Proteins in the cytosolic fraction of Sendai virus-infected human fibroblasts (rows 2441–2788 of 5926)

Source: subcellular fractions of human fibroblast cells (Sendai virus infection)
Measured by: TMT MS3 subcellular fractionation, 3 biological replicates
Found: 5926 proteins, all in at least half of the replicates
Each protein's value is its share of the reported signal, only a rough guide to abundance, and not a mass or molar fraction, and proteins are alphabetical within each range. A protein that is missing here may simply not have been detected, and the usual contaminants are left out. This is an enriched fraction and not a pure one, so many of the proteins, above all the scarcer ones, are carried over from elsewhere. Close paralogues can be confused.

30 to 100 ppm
Symbol	Usual location
ABI2	cytoplasm and nucleus
ACAD9	mitochondrion
ACOT2	mitochondrion
ADIRF	nucleus
ADO	
AFG3L2	mitochondrion
AGO2	cytoplasm and p-body
AKAP8	nucleus and nucleolus
AKR1C3	cytoplasm
AKT1S1	cytoplasm and cytosol
ALKBH8	cytoplasm and nucleus
ALPK2	basolateral cell membrane
ANKRD44	
ANKZF1	cytoplasm
AP4E1	Golgi
APBB1IP	cell membrane and cell projection
ARHGAP21	Golgi and cell junction
ARHGAP22	cytoplasm and nucleus
ARHGAP24	cytoplasm and cytoskeleton
ARK2N	nucleus
ARL6	cell projection and cilium membrane
ASCC1	nucleus
ASCC2	nucleus
ATP1B3	apical cell membrane and basolateral cell membrane
BAG4	cytoplasm
BICD1	Golgi
BPTF	cytoplasm and nucleus
BRAF	nucleus and cytoplasm
C3orf38	
CA8	
CALCOCO1	cytoplasm and nucleus
CAMK2B	cytoplasm and cytoskeleton
CAMK2G	sarcoplasmic reticulum membrane
CAMKK2	nucleus and cytoplasm
CASC3	cytoplasm and perinuclear region
CCN2	secreted and extracellular space
CCNB1	cytoplasm and nucleus
CCND1	nucleus and cytoplasm
CDC42EP4	endomembrane system and cytoplasm
CDK5RAP3	endoplasmic reticulum and cytoplasm
CEP250	cytoplasm and perinuclear region
CETN2	cytoplasm and cytoskeleton
CHD3	nucleus and pml body
CHEK2	nucleus and pml body
CHERP	cytoplasm and perinuclear region
CHMP3	cytoplasm and cytosol
CKAP2L	cytoplasm and cytoskeleton
CLEC16A	endosome membrane and lysosome
CNOT10	cytoplasm and nucleus
CNOT3	cytoplasm and nucleus
COL14A1	secreted and extracellular space
COL5A1	secreted and extracellular space
COMMD4	cytoplasm and nucleus
COPZ2	cytoplasm and endoplasmic reticulum
CPSF1	nucleus and nucleoplasm
CROCC	cytoplasm and cytoskeleton
CRTAP	secreted and extracellular space
CTNNAL1	cytoplasm and cytoskeleton
CTR9	nucleus
CUL7	cytoplasm and cytoskeleton
CUX1	nucleus
CYCS	mitochondrion
CYLD	cytoplasm and perinuclear region
DBR1	nucleus
DCAF1	cytoplasm and nucleus
DCAF6	nucleus
DCP1A	cytoplasm and p-body
DCP1B	cytoplasm and nucleus
DDI2	cytoplasm and cytosol
DDX54	nucleus and nucleolus
DDX60	cytoplasm
DENND2B	cytoplasm and cell cortex
DENND3	cytoplasm
DHX16	nucleus and nucleoplasm
DIP2A	cell membrane and mitochondrion
DLAT	mitochondrion
DLST	mitochondrion and nucleus
DNAJB11	endoplasmic reticulum
DNAJB12	endoplasmic reticulum and nucleus
DPCD	
DR1	nucleus
DTNBP1	cytoplasm and cytoplasmic vesicle membrane
DUS2	cytoplasm and endoplasmic reticulum
DYNC2H1	cytoplasm and cytoskeleton
EEFSEC	cytoplasm and nucleus
EIF4E2	cytoplasm and p-body
EML3	cytoplasm and cytoskeleton
ENO3	cytoplasm
ETFA	mitochondrion
EVI5	nucleus and cytoplasm
EXOC1	midbody and midbody ring
EXOC3	cytoplasm and perinuclear region
EXOC4	midbody and midbody ring
EXOC5	cytoplasm and midbody
EXOC8	cytoplasm and perinuclear region
EXOSC2	cytoplasm and nucleus
FAHD1	mitochondrion and cytoplasm
FAM98A	
FARP1	cell membrane and synapse
FBLN2	secreted and extracellular space
FIGNL1	nucleus and cytoplasm
FILIP1L	cytoplasm and membrane
FKBP3	nucleus
FKBP7	endoplasmic reticulum
FMNL1	cytoplasm and cell membrane
FMNL3	cytoplasm and cell membrane
FOXK1	nucleus and cytoplasm
FSTL1	secreted
GARRE1	cytoplasm and p-body
GATD3	mitochondrion
GFM1	mitochondrion
GLI2	nucleus and cytoplasm
GNAI2	cytoplasm and cytoskeleton
GNL3L	nucleus and nucleolus
GNS	lysosome
GPRASP2	
GREM1	secreted
GRPEL1	mitochondrion
GRSF1	mitochondrion and cytoplasm
GSTCD	cytoplasm
GSTM4	cytoplasm
GTF3C4	nucleus
GUK1	photoreceptor inner segment and cytoplasm
H6PD	endoplasmic reticulum
HDDC2	
HIP1R	cytoplasm and perinuclear region
HPS5	cytoplasm and cytosol
HPS6	microsome membrane and cytoplasm
HSD17B10	mitochondrion
HTRA1	cell membrane and secreted
HYPK	nucleus and cytoplasm
IFI35	cytoplasm and nucleus
IFT25	cell projection and cilium
ILKAP	cytoplasm
IMPACT	cytoplasm
IQSEC1	cytoplasm and nucleus
IRF2BPL	nucleus
IRF9	cytoplasm and nucleus
ITPR2	endoplasmic reticulum and cytoplasmic vesicle
ITPR3	endoplasmic reticulum and cytoplasmic vesicle
ITPRID2	cytoplasm
KCTD10	nucleus
KCTD5	cytoplasm and cytosol
KIF20A	Golgi and cytoplasm
KIFAP3	
KNSTRN	nucleus and chromosome
KTI12	
LAMA4	secreted and extracellular space
LMAN2	endoplasmic reticulum and Golgi
LNPEP	cell membrane and secreted
LSG1	cytoplasm and endoplasmic reticulum
LUM	secreted and extracellular space
LYPLA1	cytoplasm and cell membrane
MADD	cell membrane and cytoplasm
MAP1LC3B	cytoplasmic vesicle and autophagosome membrane
MAP2K4	cytoplasm and nucleus
MAP3K4	cytoplasm and perinuclear region
MAP4K4	cytoplasm
MAPK9	cytoplasm and nucleus
MAPKAP1	cell membrane and endoplasmic reticulum
MCM3AP	nucleus and nuclear pore complex
ME2	mitochondrion
Mgu	cytoplasm and cytosol
MIEN1	cytoplasm and cytosol
MKRN2	cytoplasm and nucleus
MMP14	cell membrane and melanosome
MOB1B	cytoplasm and nucleus
MPP1	cell membrane and cell projection
MSRB3	endoplasmic reticulum and mitochondrion
MTHFS	cytoplasm
MYO9A	membrane and cytoplasm
N4BP1	cytoplasm and cytosol
NAA16	
NAB2	nucleus
NACC1	nucleus and cytoplasm
NAP1L5	nucleus
NAV2	nucleus
NDE1	cytoplasm and cytoskeleton
NECAP1	cytoplasmic vesicle and clathrin-coated vesicle membrane
NEDD1	cytoplasm and cytoskeleton
NFATC2IP	nucleus and cytoplasm
NME7	cytoplasm and cytoskeleton
NRP1	secreted and mitochondrion
NT5C3A	cytoplasm and endoplasmic reticulum
NUDT12	cytoplasm and peroxisome
NUP160	nucleus and nuclear pore complex
NUP85	nucleus and nuclear pore complex
NXF1	nucleus and nucleoplasm
OSBPL2	cytoplasm and cytosol
OSGEP	cytoplasm and nucleus
OTUD4	cytoplasm and nucleus
OTUD6B	
OTUD7B	cytoplasm and nucleus
OTULIN	cytoplasm
P3H3	endoplasmic reticulum
PAAT	cytoplasm and mitochondrion
PAK4	cytoplasm
PALS1	Golgi and cell membrane
PARD3	cytoplasm and endomembrane system
PBLD	
PC	mitochondrion
PDCD4	nucleus and cytoplasm
PDE1C	lysosome
PDLIM2	cytoplasm and nucleus
PDPK1	cytoplasm and nucleus
PHKA2	cell membrane
PI4KB	endomembrane system and mitochondrion
PICALM	cell membrane and membrane
PIK3R1	
PIK3R2	
PIKFYVE	endosome membrane and early endosome membrane
PLBD2	lysosome
PLCB4	cell membrane
PLEKHF2	early endosome membrane and endoplasmic reticulum
PLK1	nucleus and chromosome
PLOD3	rough endoplasmic reticulum and endoplasmic reticulum
PLXNA1	cell membrane
PMPCA	mitochondrion
PNO1	nucleus and nucleolus
PNPT1	cytoplasm and mitochondrion
POFUT1	endoplasmic reticulum
POFUT2	endoplasmic reticulum and Golgi
POLD3	cytoplasm and nucleus
POLR2C	nucleus
POLR2M	nucleus
POMP	cytoplasm and cytosol
PPFIA1	cytoplasm and cell cortex
PPIF	mitochondrion
PPP2R5C	nucleus and chromosome
PRC1	nucleus and cytoplasm
PRKAB2	
PTPN1	endoplasmic reticulum
PTPN9	cytoplasm
PURA	nucleus
PURB	nucleus
PUS1	mitochondrion and nucleus
PUS7L	
QRICH1	nucleus and cytoplasm
RAB3B	cell membrane and Golgi
RABGAP1L	cytoplasmic vesicle and early endosome
RAD1	nucleus
RAD18	nucleus and cytoplasm
RALB	cell membrane and midbody
RAP1A	cell membrane and cytoplasm
RAPGEF1	early endosome
RASA3	cell membrane
RASAL2	
RBM17	nucleus
RBM28	nucleus and nucleolus
RBM4	nucleus and nucleolus
RCN3	endoplasmic reticulum
RELB	nucleus and cytoplasm
RFC2	nucleus
RFC5	nucleus
RMDN1	cytoplasm and cytoskeleton
RNF31	cytoplasm
RPIA	
RPL27	cytoplasm and cytosol
RPL36	cytoplasm and cytosol
RPS20	cytoplasm
RPS27	cytoplasm and nucleus
RPS6KA4	nucleus
RPS6KA6	cytoplasm and cytosol
RPS6KB1	synapse and synaptosome
RRAGB	cytoplasm and lysosome
RSF1	nucleus
RTN3	endoplasmic reticulum and Golgi
S100A10	
SCRN2	
SCRN3	
SDCBP	cell junction and focal adhesion
SDHA	mitochondrion
SEH1L	chromosome and centromere
SEMA3C	secreted
SEPHS1	cell membrane and nucleus
SERPINE2	secreted and extracellular space
SF1	nucleus
SH3BP5L	
SIK3	cytoplasm
SIPA1L1	cytoplasm and cytoskeleton
SMAD2	cytoplasm and nucleus
SMG6	nucleus and nucleolus
SMN1	nucleus and gem
SMYD3	cytoplasm and nucleus
SNRPD2	cytoplasm and cytosol
SNRPD3	cytoplasm and cytosol
SNW1	nucleus
SNX17	cytoplasm and early endosome
SNX27	early endosome membrane and cytoplasm
SNX4	early endosome membrane
SOWAHC	
SPARC	secreted and extracellular space
SPC25	nucleus and chromosome
SPEN	nucleus
SQOR	mitochondrion
SRSF4	nucleus
SRXN1	cytoplasm
SSNA1	nucleus and cytoplasm
STT3B	endoplasmic reticulum
STXBP3	cytoplasm and cytosol
STXBP5	cytoplasm and cell membrane
TANC1	postsynaptic density
TANGO6	membrane
TAOK1	cytoplasm
TBC1D17	cytoplasmic vesicle and autophagosome
TBCEL	cytoplasm and cytoskeleton
TBL1XR1	nucleus
TERF2IP	nucleus and cytoplasm
TFIP11	cytoplasm and nucleus
TGFBI	secreted and extracellular space
TMSB10	cytoplasm and cytoskeleton
TNIP1	cytoplasm and nucleus
TNRC6A	cytoplasm and p-body
TNRC6B	cytoplasm and p-body
TRAF1	
TRAP1	mitochondrion
TRIM38	cytoplasm
TSC22D4	nucleus and cytoplasm
TTC28	cytoplasm and cytoskeleton
TTC39C	
TTI2	
TTK	
TXNDC12	endoplasmic reticulum
UBE2D3	cell membrane and endosome membrane
UBE2T	nucleus
UBL4A	cytoplasm and cytosol
UBP1	nucleus
UFC1	
UGGT2	endoplasmic reticulum
UPF3B	nucleus and cytoplasm
USP34	
VPS36	cytoplasm and endosome
VPS51	Golgi and recycling endosome
VPS8	early endosome
VWA8	mitochondrion and peroxisome
WASHC3	early endosome
WDFY1	early endosome
WDR12	nucleus and nucleolus
WDR45	preautophagosomal structure and cytoplasm
WDR55	nucleus and nucleolus
WIPI2	preautophagosomal structure membrane
WRNIP1	nucleus and cytoplasm
XAB2	nucleus
XRCC1	nucleus and chromosome
ZC3H18	nucleus
ZC3HC1	nucleus
ZFP36L1	nucleus and cytoplasm
ZFYVE1	Golgi and endoplasmic reticulum